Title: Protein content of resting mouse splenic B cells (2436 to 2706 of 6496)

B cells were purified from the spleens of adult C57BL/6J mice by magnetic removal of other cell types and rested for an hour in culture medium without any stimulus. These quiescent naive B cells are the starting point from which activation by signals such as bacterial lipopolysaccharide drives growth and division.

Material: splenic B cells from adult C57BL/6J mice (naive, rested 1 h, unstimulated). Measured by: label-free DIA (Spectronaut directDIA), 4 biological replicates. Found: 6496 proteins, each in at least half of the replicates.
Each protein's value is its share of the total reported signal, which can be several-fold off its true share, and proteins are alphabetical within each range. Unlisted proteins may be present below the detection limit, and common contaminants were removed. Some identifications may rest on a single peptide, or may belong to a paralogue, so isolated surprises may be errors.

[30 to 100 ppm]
Aacs – Acetoacetyl-CoA synthetase
Abhd12 – Lysophosphatidylserine lipase ABHD12
Abi3 – ABI gene family member 3
Acad10 – Acyl-CoA dehydrogenase family member 10
Acsf3 – Malonate--CoA ligase ACSF3, mitochondrial
Acsl4 – Long-chain-fatty-acid--CoA ligase 4
Adss1 – Adenylosuccinate synthetase isozyme 1
Aff3 – AF4/FMR2 family member 3
Afg2a – ATPase family gene 2 protein homolog A
Agfg1 – Arf-GAP domain and FG repeat-containing protein 1
Agpat3 – 1-acyl-sn-glycerol-3-phosphate acyltransferase gamma
Aimp2 – Aminoacyl tRNA synthase complex-interacting multifunctional protein 2
Akr1b10 – G5Aldo-keto reductase family 1, member B10 (aldose reductase)
Akt1 – RAC-alpha serine/threonine-protein kinase
Alg3 – Dol-P-Man:Man(5)GlcNAc(2)-PP-Dol alpha-1,3-mannosyltransferase
Anapc2 – Anaphase-promoting complex subunit 2
Apaf1 – Apoptotic protease-activating factor 1
Arhgap26 – Rho GTPase-activating protein 26
Atf7ip – Activating transcription factor 7-interacting protein 1
Atg3 – Ubiquitin-like-conjugating enzyme ATG3
Atp5f1d – ATP synthase F(1) complex subunit delta, mitochondrial
Auh – Methylglutaconyl-CoA hydratase, mitochondrial
Babam2 – BRISC and BRCA1-A complex member 2
Bccip – BRCA2 and CDKN1A-interacting protein
Bcl2l13 – Bcl-2-like protein 13
Brcc3 – Lys-63-specific deubiquitinase BRCC36
Brd1 – Bromodomain-containing protein 1
Cactin – Splicing factor Cactin
Capn2 – Calpain-2 catalytic subunit
Casp3 – Caspase-3
Cblb – E3 ubiquitin-protein ligase CBL-B
Ccdc9 – Coiled-coil domain-containing protein 9
Cd19 – B-lymphocyte antigen CD19
Cd2bp2 – CD2 antigen cytoplasmic tail-binding protein 2
Cdc16 – Cell division cycle protein 16 homolog
Cdc23 – Cell division cycle protein 23 homolog
Cdt1 – DNA replication factor Cdt1
Cep350 – Centrosome-associated protein 350
Chlsn – Cholesin
Clpx – ATP-dependent clpX-like chaperone, mitochondrial
Cnot9 – CCR4-NOT transcription complex subunit 9
Cnpy2 – Protein canopy homolog 2
Cog7 – Conserved oligomeric Golgi complex subunit 7
Cops6 – COP9 signalosome complex subunit 6
Coro2a – Coronin-2A
Cpm – Carboxypeptidase M
Cr1l – Complement component receptor 1-like protein
Cux1 – Homeobox protein cut-like 1
Cwf19l2 – CWF19-like protein 2
Cxxc1 – CXXC-type zinc finger protein 1
Czib – CXXC motif containing zinc binding protein
D8Ertd738e – Leydig cell tumor 10 kDa protein homolog
Dap3 – Small ribosomal subunit protein mS29
Dcaf13 – DDB1- and CUL4-associated factor 13
Dcaf8 – DDB1- and CUL4-associated factor 8
Dcp1a – mRNA-decapping enzyme 1A
Ddx31 – ATP-dependent DNA helicase DDX31
Ddx54 – ATP-dependent RNA helicase DDX54
Ddx55 – ATP-dependent RNA helicase DDX55
Ddx59 – Probable ATP-dependent RNA helicase DDX59
Dera – Deoxyribose-phosphate aldolase
Derpc – Decreased expression in renal and prostate cancer protein
Dnttip1 – Deoxynucleotidyltransferase terminal-interacting protein 1
Dr1 – Protein Dr1
Edc3 – Enhancer of mRNA-decapping protein 3
Engase – Cytosolic endo-beta-N-acetylglucosaminidase
Epsti1 – Epithelial-stromal interaction protein 1
Erbin – Erbin
Ercc2 – General transcription and DNA repair factor IIH helicase subunit XPD
Ercc4 – DNA repair endonuclease XPF
Exoc4 – Exocyst complex component 4
Fam114a2 – Protein FAM114A2
Fam32a – Protein FAM32A
Far1 – Fatty acyl-CoA reductase 1
Fto – Alpha-ketoglutarate-dependent dioxygenase FTO
Fubp3 – A2Far upstream element (FUSE) binding protein 3
Gfm2 – Ribosome-releasing factor 2, mitochondrial
Gmeb1 – Glucocorticoid modulatory element-binding protein 1
Gnas – Guanine nucleotide-binding protein G(s) subunit alpha isoforms short
Gnpat – Dihydroxyacetone phosphate acyltransferase
Gosr2 – Golgi SNAP receptor complex member 2
Gstm1 – Glutathione S-transferase Mu 1
Gstt2 – Glutathione S-transferase theta-2
Gtf3c3 – Q3General transcription factor IIIC, polypeptide 3
Gtf3c5 – General transcription factor 3C polypeptide 5
Heatr3 – HEAT repeat-containing protein 3
Hectd3 – E3 ubiquitin-protein ligase HECTD3
Helb – DNA helicase B
Hsd17b8 – (3R)-3-hydroxyacyl-CoA dehydrogenase
Ikbkg – NF-kappa-B essential modulator
Ints5 – Integrator complex subunit 5
Ints8 – Integrator complex subunit 8
Irak3 – Interleukin-1 receptor-associated kinase 3
Irf2bpl – Probable E3 ubiquitin-protein ligase IRF2BPL
Itprip – Inositol 1,4,5-trisphosphate receptor-interacting protein
Jpt2 – Jupiter microtubule associated homolog 2
Kat6a – Histone acetyltransferase KAT6A
Kin – DNA/RNA-binding protein KIN17
Klc4 – Kinesin light chain 4
Kpna1 – Importin subunit alpha-5
Lancl2 – LanC-like protein 2
Limd1 – LIM domain-containing protein 1
Lmna – Prelamin-A/C
Lnpk – Endoplasmic reticulum junction formation protein lunapark
Lpcat3 – Lysophospholipid acyltransferase 5
Lsg1 – Large subunit GTPase 1 homolog
Map2k4 – Dual specificity mitogen-activated protein kinase kinase 4
Marcks – Myristoylated alanine-rich C-kinase substrate
Mavs – Mitochondrial antiviral-signaling protein
Max – Protein max
Mccc2 – Methylcrotonoyl-CoA carboxylase beta chain, mitochondrial
Mcmbp – Mini-chromosome maintenance complex-binding protein
Med16 – Mediator of RNA polymerase II transcription subunit 16
Mef2a – Myocyte-specific enhancer factor 2A
Mef2c – Myocyte-specific enhancer factor 2C
Mepce – 7SK snRNA methylphosphate capping enzyme
Mfn2 – Mitofusin-2
Mocs3 – Adenylyltransferase and sulfurtransferase MOCS3
Morc2a – ATPase MORC2A
Mpc2 – Mitochondrial pyruvate carrier 2
Mpdu1 – Mannose-P-dolichol utilization defect 1 protein
Mphosph10 – U3 small nucleolar ribonucleoprotein protein MPP10
Mre11 – Double-strand break repair protein MRE11
Mrpl11 – Large ribosomal subunit protein uL11m
Mrpl45 – Large ribosomal subunit protein mL45
Mrpl9 – Large ribosomal subunit protein bL9m
Mrps27 – Small ribosomal subunit protein mS27
Mrps34 – Small ribosomal subunit protein mS34
Msi2 – RNA-binding protein Musashi homolog 2
Mydgf – Myeloid-derived growth factor
N4bp2 – F8NEDD4 binding protein 2
Napg – Gamma-soluble NSF attachment protein
Naxd – ATP-dependent (S)-NAD(P)H-hydrate dehydratase
Ncapd2 – Condensin complex subunit 1
Nck1 – SH2/SH3 adapter protein Nck1
Ncln – BOS complex subunit NCLN
Ndufb5 – NADH dehydrogenase [ubiquinone] 1 beta subcomplex subunit 5, mitochondrial
Ndufb6 – NADH dehydrogenase [ubiquinone] 1 beta subcomplex subunit 6
Ndufb7 – NADH dehydrogenase [ubiquinone] 1 beta subcomplex subunit 7
Ndufs8 – NADH dehydrogenase [ubiquinone] iron-sulfur protein 8, mitochondrial
Necap2 – Adaptin ear-binding coat-associated protein 2
Neil1 – Endonuclease 8-like 1
Nelfe – Negative elongation factor E
Nemf – Ribosome quality control complex subunit NEMF
Nipsnap1 – Protein NipSnap homolog 1
Nisch – Nischarin
Nit1 – Deaminated glutathione amidase
Noc4l – Nucleolar complex protein 4 homolog
Nsd3 – Histone-lysine N-methyltransferase NSD3
Nt5c2 – Cytosolic purine 5'-nucleotidase
Nucb2 – Nucleobindin-2
Nup35 – Nucleoporin NUP35
Oga – Protein O-GlcNAcase
Osbpl5 – Oxysterol-binding protein-related protein 5
Ostc – Oligosaccharyltransferase complex subunit OSTC
P01631 – Ig kappa chain V-II region 26-10
Pafah1b2 – Platelet-activating factor acetylhydrolase IB subunit alpha2
Pag1 – Phosphoprotein associated with glycosphingolipid-enriched microdomains 1
Parvg – Gamma-parvin
Pcyox1 – Prenylcysteine oxidase 1
Pcyt2 – Ethanolamine-phosphate cytidylyltransferase
Pdcd5 – Programmed cell death protein 5
Pdcd6 – Programmed cell death protein 6
Pdk1 – [Pyruvate dehydrogenase (acetyl-transferring)] kinase isozyme 1, mitochondrial
Pdlim2 – PDZ and LIM domain protein 2
Pdpr – Pyruvate dehydrogenase phosphatase regulatory subunit, mitochondrial
Pdxk – Pyridoxal kinase
Pfdn1 – Prefoldin subunit 1
Pgam5 – Serine/threonine-protein phosphatase PGAM5, mitochondrial
Pgls – 6-phosphogluconolactonase
Phf1 – PHD finger protein 1
Phf14 – PHD finger protein 14
Pi4k2a – Phosphatidylinositol 4-kinase type 2-alpha
Picalm – Phosphatidylinositol-binding clathrin assembly protein
Pigt – GPI-anchor transamidase component PIGT
Plgrkt – Plasminogen receptor (KT)
Polb – DNA polymerase beta
Pold3 – DNA polymerase delta subunit 3
Polr1c – DNA-directed RNA polymerases I and III subunit RPAC1
Polr2g – DNA-directed RNA polymerase II subunit RPB7
Polr2h – DNA-directed RNA polymerases I, II, and III subunit RPABC3
Pom121 – Nuclear envelope pore membrane protein POM 121
Ppan – Suppressor of SWI4 1 homolog
Ppif – Peptidyl-prolyl cis-trans isomerase F, mitochondrial
Ppip5k2 – Inositol hexakisphosphate and diphosphoinositol-pentakisphosphate kinase 2
Ppp1r9b – Neurabin-2
Ppp4r2 – Serine/threonine-protein phosphatase 4 regulatory subunit 2
Prmt6 – Protein arginine N-methyltransferase 6
Prrc1 – Protein PRRC1
Psap – Prosaposin
Psmd9 – 26S proteasome non-ATPase regulatory subunit 9
Psme3ip1 – PSME3-interacting protein
Ptp4a2 – Protein tyrosine phosphatase type IVA 2
Pum2 – Pumilio homolog 2
Pus7 – Pseudouridylate synthase 7 homolog
Q3TQI7 – Splicing factor C9orf78 homolog
Rabgap1 – Rab GTPase-activating protein 1
Rabgap1l – Rab GTPase-activating protein 1-like
Rabgef1 – Rab5 GDP/GTP exchange factor
Rala – Ras-related protein Ral-A
Rasa2 – Ras GTPase-activating protein 2
Rbm12b2 – RNA-binding protein 12B-B
Ripk1 – Receptor-interacting serine/threonine-protein kinase 1
Ripk3 – Receptor-interacting serine/threonine-protein kinase 3
Rnaseh2a – Ribonuclease H2 subunit A
Rngtt – mRNA-capping enzyme
Rpap3 – RNA polymerase II-associated protein 3
Rpl22l1 – Ribosomal protein eL22-like 1
Rps29 – Small ribosomal subunit protein uS14
Rptor – Regulatory-associated protein of mTOR
Rras2 – Ras-related protein R-Ras2
Rrm1 – Ribonucleoside-diphosphate reductase large subunit
Rsu1 – Ras suppressor protein 1
Samd9l – Sterile alpha motif domain-containing protein 9-like
Sars2 – Serine--tRNA ligase, mitochondrial
Scrib – Protein scribble homolog
Sec62 – Translocation protein SEC62
Selenbp1 – Methanethiol oxidase
Sh3bp1 – SH3 domain-binding protein 1
Siglec10 – Sialic acid-binding Ig-like lectin 10
Skic2 – Superkiller complex protein 2
Slc28a2 – Sodium/nucleoside cotransporter 2
Snap23 – Synaptosomal-associated protein 23
Snx4 – Sorting nexin-4
Sptlc2 – Serine palmitoyltransferase 2
Ssu72 – RNA polymerase II subunit A C-terminal domain phosphatase SSU72
Stxbp3 – Syntaxin-binding protein 3
Synrg – Synergin gamma
Syvn1 – E3 ubiquitin-protein ligase synoviolin
Tax1bp1 – Tax1-binding protein 1 homolog
Tbl1xr1 – F-box-like/WD repeat-containing protein TBL1XR1
Terf2ip – Telomeric repeat-binding factor 2-interacting protein 1
Thoc3 – THO complex subunit 3
Tma16 – Translation machinery-associated protein 16
Tmed2 – Transmembrane emp24 domain-containing protein 2
Tmed7 – D3Transmembrane p24 trafficking protein 7
Tnfaip8l2 – Tumor necrosis factor alpha-induced protein 8-like protein 2
Tnks1bp1 – 182 kDa tankyrase-1-binding protein
Tram1 – Translocating chain-associated membrane protein 1
Trappc12 – Trafficking protein particle complex subunit 12
Trappc4 – Trafficking protein particle complex subunit 4
Trim14 – Tripartite motif-containing protein 14
Trim34a – E3 ubiquitin-protein ligase TRIM34A
Trmt5 – tRNA (guanine(37)-N(1))-methyltransferase
Tsg101 – Tumor susceptibility gene 101 protein
Tut7 – Terminal uridylyltransferase 7
Txlna – Alpha-taxilin
Txndc12 – Thioredoxin domain-containing protein 12
Txnrd2 – Thioredoxin reductase 2, mitochondrial
Ube3c – Ubiquitin-protein ligase E3C
Uchl3 – Ubiquitin carboxyl-terminal hydrolase isozyme L3
Usp3 – Ubiquitin carboxyl-terminal hydrolase 3
Usp47 – Ubiquitin carboxyl-terminal hydrolase 47
Utp11 – Probable U3 small nucleolar RNA-associated protein 11
Utp23 – rRNA-processing protein UTP23 homolog
Utp25 – U3 small nucleolar RNA-associated protein 25 homolog
Utp3 – Something about silencing protein 10
Vamp3 – Vesicle-associated membrane protein 3
Vars2 – Valine--tRNA ligase, mitochondrial
Vat1 – Synaptic vesicle membrane protein VAT-1 homolog
Vipas39 – Spermatogenesis-defective protein 39 homolog
Vps45 – Vacuolar protein sorting-associated protein 45
Wdr4 – tRNA (guanine-N(7)-)-methyltransferase non-catalytic subunit WDR4
Wdr76 – WD repeat-containing protein 76
Xpo4 – Exportin-4
Xrn1 – 5'-3' exoribonuclease 1
Ythdc1 – YTH domain-containing protein 1
Ythdf3 – YTH domain-containing family protein 3
Znf326 – DBIRD complex subunit ZNF326
Zpr1 – Zinc finger protein ZPR1
Zyx – Zyxin